## Eif5a – Eukaryotic translation initiation factor 5A-1 in Mus musculus [P63242] (entries 1 to 239 of 479)

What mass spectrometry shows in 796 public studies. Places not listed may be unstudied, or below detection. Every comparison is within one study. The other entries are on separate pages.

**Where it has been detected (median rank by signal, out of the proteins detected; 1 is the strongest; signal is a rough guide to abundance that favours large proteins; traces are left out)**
  pancreatic cancer organoids	rank 2 of 5100 (1 study)
  BMA3.1A7 cells	rank 25 of 5500 (1 study)
  small cell lung cancer cells	rank 27 of 5700 (1 study)
  LSK hematopoietic stem and progenitor cells	rank 18 of 1500 (1 study)
  pluripotent stem cells	rank 41 of 7000 (1 study)
  lung adenocarcinoma cells	rank 37 of 5500 (1 study)
  activated splenocytes	rank 36 of 5000 (1 study)
  BV-2 cells	rank 40 of 6100 (4 studies, 32 to 67)
  oocytes and preimplantation embryos	rank 29 of 2600 (1 study)
  pancreatic cancer cells	rank 59 of 7100 (1 study)
  Hoxb8 progenitor cells	rank 52 of 4800 (1 study)
  preCFU-E bone marrow progenitors	rank 51 of 4400 (1 study)
  pancreatic epithelial cells	rank 59 of 5400 (1 study)
  cytotoxic T cells	rank 68 of 6700 (4 studies, 59 to 76)
  AML cells	rank 63 of 5600 (1 study)
  forearm bone	rank 71 of 6400 (1 study)
  fetal liver HSPCs	rank 57 of 3800 (1 study)
  gastruloids	rank 66 of 5000 (1 study)
  immortalized bone marrow-derived macrophages	rank 64 of 4400 (3 studies, 43 to 130)
  mast cells	rank 79 of 6600 (1 study)
  CGR8 cells	rank 78 of 6000 (1 study)
  activated T cells	rank 49 of 2300 (1 study)
  cultured microglia	rank 89 of 7000 (1 study)
  lacrimal gland	rank 42 of 1500 (1 study)
  preMegE bone marrow progenitors	rank 72 of 4200 (1 study)
  Ba/F3 cells	rank 78 of 4900 (3 studies, 58 to 79)
  IMG microglial cells	rank 98 of 7700 (2 studies, 85 to 110)
  alveolar macrophages	rank 71 of 4000 (1 study)
  iKras PDAC cells	rank 81 of 5100 (1 study)
  Hoxb8-FL cells	rank 58 of 2600 (1 study)
  Paneth cells (Mus musculus with Salmonella enterica)	rank 80 of 4600 (1 study)
  blood progenitor cells	rank 110 of 8300 (1 study)
  RAW264.7 cells	rank 83 of 4900 (5 studies, 62 to 1000)
  γδT17 cells	rank 93 of 6100 (1 study)
  leukemia stem cells	rank 94 of 6100 (2 studies, 13 to 180)
  Paneth cells	rank 82 of 4600 (1 study)
  pelvis	rank 97 of 6100 (1 study)
  thymus	rank 110 of 7900 (2 studies, 82 to 140)
  Hepa 1-6 cells	rank 98 of 6100 (2 studies, 54 to 140)
  Renca cells	rank 40 of 920 (1 study)
  immortalized macrophages	rank 95 of 4900 (1 study)
  spermatocytes	rank 110 of 7000 (1 study)
  head	rank 110 of 5800 (1 study)
  neocortex	rank 100 of 5100 (1 study)
  Pfa1 cells	rank 90 of 4100 (1 study)
  T-cell blasts	rank 91 of 4100 (1 study)
  embryonic stem cells	rank 100 of 5000 (24 studies, middle half 70 to 120)
  retinal progenitor cells	rank 100 of 4700 (1 study)
  calvaria	rank 100 of 4600 (1 study)
  J774A.1 cells	rank 120 of 5900 (1 study)
  MEF cells	rank 110 of 5100 (1 study)
  NIH-3T3 cells	rank 100 of 4300 (9 studies, middle half 71 to 140)
  calvarial osteoblasts	rank 110 of 4800 (1 study)
  spinal cord stem cell cultures	rank 110 of 4900 (1 study)
  granulosa cells	rank 91 of 3200 (1 study)
  lymph node T cells	rank 140 of 7000 (1 study)
  kidney tubules	rank 130 of 6100 (2 studies, 110 to 150)
  pre-B cells	rank 92 of 3000 (2 studies, 62 to 120)
  ML-1 cells	rank 140 of 7000 (1 study)
  spleen	rank 140 of 7000 (10 studies, middle half 98 to 250)
  Hoxb8-derived macrophages	rank 130 of 5100 (2 studies, 110 to 150)
  CD8+ T cells	rank 140 of 6500 (14 studies, middle half 94 to 210)
  embryonic cerebral cortex	rank 140 of 6200 (2 studies, 76 to 200)
  intestine	rank 160 of 7600 (3 studies, 74 to 620)
  spleen T cells	rank 100 of 3300 (1 study)
  MutuDC cells	rank 150 of 6400 (1 study)
  pancreas	rank 96 of 2700 (5 studies, 60 to 140)
  cultured hippocampal neurons	rank 120 of 4400 (1 study)
  lineage-negative bone marrow cells	rank 120 of 4000 (1 study)
  lens	rank 100 of 3100 (2 studies, 85 to 120)
  muscle-tendon junction	rank 110 of 3400 (1 study)
  NCU10K cells	rank 120 of 3600 (1 study)
  LM3 cells	rank 150 of 5800 (1 study)
  stomach	rank 180 of 7700 (3 studies, 110 to 1100)
  round spermatids	rank 160 of 6100 (2 studies, 130 to 200)
  pancreatic beta cells	rank 110 of 2700 (2 studies, 78 to 140)
  embryonic fibroblasts	rank 160 of 5500 (23 studies, middle half 100 to 280)
  CLU177 cells	rank 140 of 4100 (1 study)
  C2C12 cells	rank 190 of 7200 (1 study)
  CD4+ T cells	rank 190 of 7100 (7 studies, 26 to 830)
  neuroblastoma tumor	rank 210 of 8200 (2 studies, 150 to 270)
  ovary	rank 190 of 6900 (2 studies)
  bone marrow-derived dendritic cells	rank 130 of 3200 (1 study)
  Hoxb8-derived neutrophils	rank 150 of 3900 (1 study)
  AML12 cells	rank 180 of 5800 (2 studies, 130 to 240)
  spleen B cells	rank 190 of 5900 (2 studies, 160 to 220)
  paw skin	rank 210 of 6900 (2 studies, 160 to 250)
  small intestine	rank 190 of 6000 (2 studies, 92 to 290)
  testis	rank 200 of 6200 (6 studies, 61 to 480)
  Th2 cells	rank 210 of 7100 (1 study)
  Neuro-2a cells	rank 150 of 3500 (3 studies, 120 to 380)
  cortical neurons (Mus musculus with West Nile virus)	rank 180 of 4800 (1 study)
  fibroblasts	rank 210 of 6400 (2 studies, 140 to 270)
  gonadal white adipocytes	rank 230 of 7600 (1 study)
  prostate	rank 150 of 3100 (2 studies, 130 to 170)
  colon	rank 160 of 3700 (10 studies, middle half 150 to 240)
  intestinal organoids	rank 180 of 4400 (2 studies, 110 to 240)
  KPK cells	rank 160 of 3700 (1 study)
  pericytes	rank 190 of 5000 (1 study)
  reticulocytes	rank 120 of 2000 (1 study)
  bone marrow inflammatory monocytes	rank 220 of 6700 (1 study)
  bone marrow pro/pre-B cells	rank 180 of 4200 (1 study)
  quadriceps muscle	rank 180 of 4200 (2 studies, 79 to 290)
  B cells	rank 220 of 6000 (3 studies, 83 to 690)
  intestinal dendritic cells	rank 70 of 580 (1 study)
  pancreatic islets	rank 220 of 5500 (7 studies, 120 to 610)
  blood myeloid cells	rank 230 of 6000 (1 study)
  bone marrow neutrophils	rank 180 of 3400 (3 studies, 100 to 230)
  tibialis anterior muscle	rank 140 of 2000 (3 studies, 100 to 320)
  neural progenitor cells	rank 150 of 2400 (3 studies, 110 to 170)
  blastocyst	rank 200 of 4300 (4 studies, 110 to 720)
  femur	rank 190 of 3700 (2 studies, 86 to 300)
  C2C12 myotubes	rank 190 of 3800 (3 studies, 69 to 440)
  naive CD8+ T cells	rank 220 of 4700 (2 studies, 150 to 290)
  3T3-L1 adipocytes	rank 150 of 2200 (1 study)
  epididymal white adipose tissue	rank 270 of 6700 (2 studies, 260 to 290)
  bone marrow	rank 260 of 6200 (3 studies, 230 to 620)
  neural stem cells	rank 240 of 5200 (2 studies, 150 to 340)
  RIL-175 cells	rank 150 of 1900 (1 study)
  T cells	rank 240 of 5100 (4 studies, 34 to 510)
  primary hepatocytes	rank 240 of 4900 (2 studies, 200 to 280)
  morula	rank 200 of 3300 (3 studies, 93 to 670)
  skin	rank 180 of 2600 (4 studies, 55 to 240)
  kidney medullary cells	rank 220 of 4200 (1 study)
  microglia	rank 260 of 5600 (10 studies, middle half 210 to 660)
  muscle stem cells	rank 270 of 5900 (2 studies, 130 to 400)
  monocytic MDSCs	rank 160 of 1900 (1 study)
  bone marrow-derived macrophages	rank 260 of 5100 (11 studies, middle half 170 to 490)
  sublingual gland	rank 230 of 3900 (1 study)
  Y1 cells	rank 220 of 3400 (1 study)
  back skin	rank 230 of 3600 (1 study)
  blood basophils	rank 240 of 3700 (1 study)
  spinal cord macrophages	rank 360 of 8400 (1 study)
  lung	rank 300 of 5700 (18 studies, middle half 200 to 430)
  adipose tissue	rank 320 of 6500 (1 study)
  oocytes	rank 180 of 2000 (7 studies, 120 to 1100)
  diaphragm	rank 310 of 6100 (1 study)
  skeletal muscle	rank 230 of 3000 (16 studies, middle half 160 to 310)
  gastrocnemius muscle	rank 220 of 2700 (7 studies, 94 to 400)
  aorta	rank 220 of 2800 (6 studies, 160 to 600)
  hippocampal CA pyramidal cell layer	rank 260 of 3800 (1 study)
  C2C12 myoblasts	rank 180 of 1700 (1 study)
  extensor digitorum longus muscle	rank 250 of 3400 (2 studies, 180 to 320)
  MIN6 cells	rank 400 of 8300 (1 study)
  distal colon	rank 340 of 6000 (1 study)
  preosteoclasts	rank 330 of 5600 (1 study)
  hematopoietic stem cells	rank 170 of 1500 (3 studies, 90 to 290)
  lung fibroblasts	rank 370 of 7100 (1 study)
  proximal colon	rank 340 of 5900 (1 study)
  cortical cultures	rank 230 of 2700 (2 studies, 180 to 280)
  tenocytes	rank 350 of 6200 (1 study)
  intestinal epithelial cells	rank 390 of 7300 (1 study)
  cortical cultures (Mus musculus with Human alphaherpesvirus 1)	rank 290 of 4100 (1 study)
  submandibular gland	rank 280 of 3900 (1 study)
  lung neutrophils	rank 290 of 4000 (2 studies, 190 to 390)
  metaphase II oocytes	rank 190 of 1600 (1 study)
  liver sinusoidal endothelial cells	rank 370 of 6500 (1 study)
  1-cell embryo	rank 210 of 2000 (2 studies, 190 to 230)
  primary myoblasts	rank 300 of 4100 (1 study)
  2-cell embryo	rank 200 of 1800 (2 studies, 170 to 230)
  macrophages	rank 350 of 5500 (2 studies, 220 to 470)
  ileum	rank 280 of 3600 (2 studies, 260 to 300)
  abscess interface (Mus musculus with Staphylococcus aureus)	rank 220 of 2200 (1 study)
  GT1-7 cells	rank 290 of 3700 (1 study)
  forepaw	rank 280 of 3500 (1 study)
  cochlea	rank 170 of 1300 (1 study)
  Pfa1 embryonic fibroblasts	rank 210 of 1900 (1 study)
  cecum	rank 320 of 4200 (1 study)
  thoracic aorta	rank 440 of 7900 (1 study)
  8-cell embryo	rank 240 of 2400 (3 studies, 180 to 700)
  muscle satellite cells	rank 260 of 2700 (1 study)
  hepatoma cells	rank 460 of 8600 (1 study)
  hippocampal graft (Homo sapiens with Mus musculus)	rank 440 of 7600 (1 study)
  splenic CD4+ T cells	rank 200 of 1700 (1 study)
  seminal vesicle	rank 120 of 560 (1 study)
  soleus muscle	rank 290 of 3300 (6 studies, 180 to 400)
  left atrium	rank 380 of 5300 (2 studies, 320 to 440)
  visceral adipose tissue	rank 420 of 6300 (2 studies, 330 to 500)
  primary neurons	rank 500 of 9200 (1 study)
  hippocampal neurons	rank 480 of 8000 (1 study)
  subcutaneous white adipose tissue	rank 420 of 6100 (3 studies, 320 to 920)
  cortico-hippocampal neurons	rank 340 of 3800 (1 study)
  4-cell embryo	rank 250 of 2000 (3 studies, 180 to 670)
  prefrontal cortex	rank 410 of 5600 (4 studies, 210 to 1200)
  germinal vesicle oocytes	rank 340 of 3800 (2 studies, 250 to 440)
  full-grown oocytes	rank 320 of 3200 (2 studies, 120 to 520)
  cortical neurons	rank 430 of 5800 (6 studies, 180 to 620)
  right atrium	rank 420 of 5500 (2 studies, 360 to 480)
  muscle	rank 340 of 3500 (3 studies, 290 to 370)
  dentate gyrus granule cell layer	rank 350 of 3700 (1 study)
  B16-F10 cells	rank 500 of 7400 (1 study)
  subcutaneous adipose tissue	rank 460 of 6200 (2 studies, 400 to 520)
  cornea (Mus musculus with Homo sapiens)	rank 170 of 830 (1 study)
  somatosensory cortex	rank 92 of 250 (1 study)
  left ventricle	rank 410 of 4800 (5 studies, 190 to 620)
  cortex	rank 350 of 3400 (4 studies, 220 to 490)
  tail tendon	rank 290 of 2300 (1 study)
  spermatogonia	rank 460 of 5900 (2 studies, 210 to 710)
  cortical GFP-negative cells	rank 380 of 3900 (2 studies, 340 to 420)
  Th17 cells	rank 410 of 4600 (2 studies, 79 to 750)
  plantaris muscle	rank 110 of 300 (1 study)
  liver	rank 410 of 4400 (86 studies, middle half 270 to 560)
  cardiac outflow tract	rank 490 of 6200 (1 study)
  posterior presomitic mesoderm	rank 530 of 7400 (1 study)
  sciatic nerve	rank 390 of 3900 (4 studies, 320 to 400)
  heart left ventricle	rank 340 of 2900 (7 studies, 180 to 1100)
  forebrain	rank 560 of 7600 (1 study)
  brainstem	rank 460 of 5000 (2 studies, 380 to 530)
  KP-1 cells	rank 400 of 3600 (1 study)
  triceps brachii muscle	rank 290 of 2000 (1 study)
  hypothalamus	rank 450 of 4600 (6 studies, 190 to 990)
  corpus callosum	rank 470 of 5100 (2 studies, 360 to 580)
  cardiac endothelial cells	rank 310 of 2100 (1 study)
  anterior presomitic mesoderm	rank 590 of 7500 (1 study)
  MII oocytes	rank 410 of 3800 (4 studies, 170 to 610)
  alveolar type 2 cells	rank 420 of 3700 (1 study)
  kidney abscess (Mus musculus with Staphylococcus aureus)	rank 320 of 2100 (1 study)
  hepatocytes	rank 500 of 5300 (4 studies, 210 to 920)
  embryonic heart ventricle	rank 150 of 500 (1 study)
  saliva	rank 360 of 2700 (1 study)
  kidney	rank 500 of 5100 (23 studies, middle half 380 to 640)
  right ventricle	rank 480 of 4800 (4 studies, 190 to 770)
  somites	rank 610 of 7500 (1 study)
  brain endothelial cells	rank 390 of 3100 (5 studies, 130 to 910)
  neural retina	rank 560 of 6200 (2 studies, 520 to 600)
  synovial fluid cells	rank 400 of 3100 (1 study)
  lens fiber cells	rank 340 of 2300 (1 study)
  cerebellum	rank 490 of 4500 (10 studies, middle half 360 to 530)
  colon epithelial cells	rank 560 of 5800 (4 studies, 460 to 610)
  astrocytes	rank 610 of 6800 (2 studies, 310 to 900)
  glomerulus	rank 480 of 4200 (3 studies, 320 to 560)
  cortical thymic epithelial cells	rank 400 of 2900 (1 study)
  brown adipose tissue	rank 470 of 3800 (12 studies, middle half 330 to 590)
  nucleus accumbens	rank 450 of 3400 (2 studies, 280 to 620)
  cerebral cortex	rank 500 of 4300 (13 studies, middle half 330 to 610)
  spinal cord	rank 450 of 3400 (4 studies, 400 to 510)
  embryo	rank 570 of 5400 (2 studies, 120 to 1000)
  kidney cortex	rank 340 of 1800 (1 study)
  kidney glomerulus	rank 760 of 8800 (1 study)